Igkv19-93 – Immunoglobulin kappa chain variable 19-93, Mus musculus

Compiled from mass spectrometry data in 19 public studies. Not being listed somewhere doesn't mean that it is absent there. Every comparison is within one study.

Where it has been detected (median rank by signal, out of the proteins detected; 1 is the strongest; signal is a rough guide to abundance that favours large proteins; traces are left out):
- efferent mesenteric lymph; rank 120 of 350 (1 study)
- afferent mesenteric lymph; rank 130 of 330 (1 study)
- cerebrospinal fluid; rank 620 of 1900 (3 studies, 590 to 1500)
- quadriceps muscle; rank 2200 of 4000 (1 study)
- synovial fluid cells; rank 2000 of 3100 (1 study)
- lineage-negative bone marrow cells; rank 2200 of 4000 (1 study)
- small intestine epithelium; rank 2500 of 4900 (1 study)
- glomerulus; rank 3900 of 7400 (2 studies, 3700 to 4100)
- kidney glomerulus; rank 4300 of 8800 (1 study)
- heart; rank 3700 of 6000 (1 study)
- liver; rank 4900 of 7300 (7 studies, 520 to 5100)

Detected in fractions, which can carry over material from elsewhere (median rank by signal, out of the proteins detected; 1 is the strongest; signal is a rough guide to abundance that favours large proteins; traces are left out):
- blood plasma, extracellular vesicles; rank 360 of 1500 (1 study)

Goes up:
- blood plasma of male C57BL/6J mice | high-fat diet vs chow diet, both without exercise | 1.6x (n=11)
- liver of mice | CDAHFD vs regular chow | 1.8x (n=6)
- livers of adult female mice after 24 h fasting | hepatocyte Tsc1 knockout with RagA GTP vs wild type | 1.9x (n=4)